== Actr3b – Actin-related protein 3B in Mus musculus ==

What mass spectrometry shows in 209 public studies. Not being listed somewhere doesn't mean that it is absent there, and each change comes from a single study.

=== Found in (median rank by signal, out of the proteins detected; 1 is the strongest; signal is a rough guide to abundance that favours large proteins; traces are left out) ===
- aortic root | no. 420 of 2400 (1 study)
- corpus callosum | no. 760 of 5100 (2 studies, 410 to 1100)
- hippocampus | no. 740 of 4100 (46 studies, middle half 680 to 970)
- dentate gyrus | no. 720 of 3800 (2 studies, 340 to 1100)
- Th17 cells | no. 650 of 3100 (1 study)
- prefrontal cortex | no. 990 of 5600 (4 studies, 820 to 1800)
- striatum | no. 990 of 5400 (8 studies, middle half 810 to 1200)
- nucleus accumbens | no. 860 of 3600 (2 studies, 690 to 1000)
- cortex | no. 860 of 3400 (4 studies, 630 to 2200)
- cerebral cortex | no. 1000 of 4800 (14 studies, middle half 850 to 1200)
- frontal cortex | no. 1200 of 5400 (2 studies, 850 to 1500)
- midbrain | no. 1200 of 5100 (1 study)
- brain | no. 1200 of 4400 (44 studies, middle half 980 to 1500)
- forebrain excitatory neurons | no. 1200 of 4700 (1 study)
- olfactory bulb | no. 1100 of 3600 (3 studies, 460 to 2400)
- primary neurons | no. 1800 of 9200 (1 study)
- medial prefrontal cortex | no. 940 of 2400 (1 study)
- hippocampal CA pyramidal cell layer | no. 1200 of 3800 (1 study)
- mixed forebrain culture | no. 1100 of 3300 (1 study)
- cerebellum | no. 1600 of 5700 (8 studies, middle half 1500 to 1900)
- hippocampal neurons | no. 1900 of 8000 (1 study)
- cortico-hippocampal neurons | no. 1300 of 3800 (1 study)
- thalamus | no. 2100 of 8800 (1 study)
- hippocampal graft (Homo sapiens with Mus musculus) | no. 2000 of 7600 (1 study)
- granulosa cells | no. 1300 of 3200 (1 study)
- hypothalamus | no. 1700 of 5000 (6 studies, 1200 to 2900)
- cultured hippocampal neurons | no. 1700 of 4400 (1 study)
- dentate gyrus granule cell layer | no. 1600 of 3700 (1 study)
- caudate putamen | no. 1000 of 1500 (1 study)
- hippocampal slice culture | no. 1100 of 1800 (1 study)
- peritoneal mast cells | no. 1900 of 4700 (1 study)
- brain endothelial cells | no. 2500 of 7200 (1 study)
- peripheral nerve | no. 1600 of 2900 (1 study)
- cortical neurons | no. 2200 of 4900 (7 studies, 680 to 3000)
- induced regulatory T cells | no. 2000 of 3800 (1 study)
- muscle | no. 2000 of 3500 (1 study)
- left atrium | no. 2500 of 5300 (2 studies, 2400 to 2700)
- right ventricle | no. 2500 of 4900 (3 studies, 1400 to 3300)
- forebrain | no. 2500 of 4700 (2 studies, 960 to 4100)
- kidney | no. 3400 of 7900 (2 studies, 1500 to 5200)
- left ventricle | no. 2700 of 4900 (4 studies, 1300 to 3500)
- cortical neurons (Mus musculus with West Nile virus) | no. 2700 of 4800 (1 study)
- right atrium | no. 3000 of 5500 (2 studies, 2700 to 3300)
- mast cells | no. 3500 of 6600 (1 study)
- astrocytes | no. 3400 of 6200 (1 study)
- heart | no. 3000 of 4900 (6 studies, 2300 to 3800)
- quadriceps muscle | no. 3000 of 4700 (2 studies, 2500 to 3400)
- heart left ventricle | no. 3100 of 5000 (1 study)
- Neuro-2a cells | no. 3800 of 7200 (2 studies, 3500 to 4000)
- dorsal root ganglion | no. 4100 of 7900 (3 studies, 2200 to 4700)
- NSC-34 cells | no. 3700 of 6300 (1 study)
- testis | no. 4600 of 8900 (2 studies, 2000 to 7300)
- bone marrow-derived macrophages | no. 4100 of 7000 (2 studies, 2800 to 5400)
- IMG microglial cells | no. 4500 of 8100 (1 study)
- immortalized bone marrow-derived macrophages | no. 4100 of 6300 (1 study)
- retina | no. 4200 of 6100 (1 study)
- fibroblasts | no. 4800 of 7900 (1 study)
- embryonic fibroblasts | no. 5800 of 9000 (1 study)
- kidney glomerulus | no. 5900 of 8800 (1 study)
- glomeruli | no. 6300 of 9700 (1 study)

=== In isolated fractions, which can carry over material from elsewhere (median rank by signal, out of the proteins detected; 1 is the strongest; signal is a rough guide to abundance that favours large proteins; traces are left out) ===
- hippocampus, synaptosomes | no. 580 of 4900 (4 studies, 410 to 780)
- cerebral cortex, synaptosomes | no. 720 of 6400 (2 studies, 490 to 960)
- hippocampus, cytosol | no. 810 of 7800 (1 study)
- cortical neurons, membranes | no. 460 of 2100 (1 study)
- cortical neuron neurites, neurites | no. 680 of 4500 (1 study)
- brain, synaptoneurosomes | no. 760 of 4300 (1 study)
- hippocampus, FACS-sorted mossy fiber synaptosomes | no. 580 of 2400 (1 study)
- cerebral cortex, cytosol | no. 1100 of 8200 (1 study)
- cortical neuron soma, soma | no. 920 of 5800 (1 study)
- cerebral cortex, synaptic fraction | no. 500 of 1700 (1 study)
- cerebral cortex, synaptoneurosomes | no. 1200 of 8600 (1 study)
- frontal cortex, synaptosomes | no. 690 of 2800 (1 study)
- striatum, synaptosomes | no. 1200 of 7800 (1 study)
- brain, membranes | no. 890 of 4100 (2 studies, 670 to 1100)
- hippocampus, P2 membrane fraction | no. 750 of 2900 (1 study)
- brain, extracellular vesicles | no. 1000 of 3700 (1 study)

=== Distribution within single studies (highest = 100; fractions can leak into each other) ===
- brain 100, liver 10, kidney 4
- cerebral cortex 100, hippocampus 99, cerebellum 19
- brain 100, liver 24, kidney 19
- brain 100, heart 26, skeletal muscle 17
- dorsal spinal cord 100, dorsal root ganglion 44
- hippocampus 100, frontal cortex 92, striatum 63, septum 58, down to cerebellum 32

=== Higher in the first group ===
- brain of C57BL/6J mice | 4 weeks vs 1 week of age | 2.5-fold (n=9)
- decellularized extracellular matrix of colon from mice | DSS colitis day 38 vs healthy | 3.4-fold (n=5)
- decellularized extracellular matrix of colon from mice | DSS colitis day 80 vs healthy | 3.7-fold (n=5)
- hearts of adult C57BL/6J mice | Alpk3 W1538X mutant (control AAV9) vs wild type | 1.8-fold (n=5)
- organotypic hippocampal slice cultures from C57BL/6 mouse pups | Sindbis-eGFP vector (72 h) vs PBS injection | 2.1-fold (n=6)
- cultured primary mouse mast cells | IgE, IL-4 and IL-33 vs untreated | 2-fold (n=4)
- CD11b-positive microglia isolated from cerebrum of mice | APP NL-G-F knock-in vs wild type, 6 months old | 14-fold (n=3)
- CD11b-positive microglia isolated from cerebrum of mice | APP NL-G-F knock-in vs wild type, 12 months old | 18-fold (n=3)

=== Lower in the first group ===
- splenic CD23+ B cells from mice, purified and stimulated in vitro | TLR9 ligand added vs none, in wild-type B cells stimulated with anti-IgM and anti-CD40 | 1.6-fold (n=4)
- splenic CD23+ B cells from mice, purified and stimulated in vitro | TLR9 ligand added vs none, in Rock1 knockout B cells stimulated with anti-IgM and anti-CD40 | 1.7-fold (n=4)
- B cells purified from lymph nodes of adult C57BL/6 mice | anti-IgM (40 h) vs naive | 2-fold (n=3)
- B cells purified from lymph nodes of adult C57BL/6 mice | anti-IgM + anti-CD40 (40 h) vs naive | 2.7-fold (n=3)
- B cells purified from lymph nodes of adult C57BL/6 mice | anti-IgM + anti-CD40 + IL-4 (40 h) vs naive | 2-fold (n=3)
- B cells purified from lymph nodes of adult C57BL/6 mice | anti-IgM + IL-4 (40 h) vs naive | 2.8-fold (n=3)
- Lin-negative leukemia stem cells sorted from spleens of leukemic mice | Slc6a6 (TauT) knockout vs wild type | 4.1-fold (n=5)
- RAW264.7-Dox-Cas9 mouse macrophage cells with Cas9 induced by doxycycline | LPS vs untreated, in ROSA control knockout cells | 1.7-fold (n=3)
- right ventricle of mice | Pkp2 conditional knockout vs control | 1.6-fold (n=5)
- right ventricle of adult mice | chronic hypoxia added to high-fat diet and L-NAME vs high-fat diet and L-NAME alone | 1.5-fold (n=5)

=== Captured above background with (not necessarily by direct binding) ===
- anti-PKA phospho-substrate (RRXS/T) pull-downs from wild-type mouse brain | PKA phospho-substrate antibody pull-down vs IgG control | quantified only in PKA substrate IP (n=4)
- streptavidin pull-downs of APEX2-biotinylated proteins from the substantia nigra pars compacta of adult mice with Anxa1-Cre-targeted dopamine neurons | Anxa1-Cre APEX2 pull-down vs Cre-negative control, Lrrk2 G2019S vehicle | quantified only in G2019S vehicle (n=3)

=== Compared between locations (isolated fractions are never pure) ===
- Mus musculus | isolated brain endothelial cells vs full brain tissue | 120-fold lower (n=4)
- Mus musculus synaptic membranes | cerebellum vs hippocampus, males | 2.5-fold lower (n=4)
- Mus musculus | cerebellum vs frontal cortex | 2.5-fold lower (n=8)
- Mus musculus | dorsal spinal cord vs dorsal root ganglia | 2.2-fold higher (n=6)
- Mus musculus | kidney vs brain | 25-fold lower (n=2)
- Mus musculus | kidney vs brain | 5.5-fold lower (n=2)
- Mus musculus | liver vs brain | 10-fold lower (n=2)
- Mus musculus | liver vs brain | 4.2-fold lower (n=2)
- Mus musculus T-cell blasts | exosomes vs parental cell lysate | quantified only in CD8 exosomes (n=3)

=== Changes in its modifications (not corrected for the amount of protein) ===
- Y231 phosphotyrosine (Q641P0): mouse NMuMG mammary epithelial cells stably expressing the indicated construct | Fgfr2 lacking exon 18 vs full-length Fgfr2 | 2-fold higher (n=3)